## N-Carboxymethylalanine

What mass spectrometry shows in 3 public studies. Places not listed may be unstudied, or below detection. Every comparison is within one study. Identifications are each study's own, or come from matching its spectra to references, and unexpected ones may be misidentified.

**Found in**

cecum (Mus musculus with Escherichia coli): 1 study
cecum (Mus musculus): 1 study
cecal contents (Mus musculus): 1 study
feces (microbial community with Homo sapiens): 1 study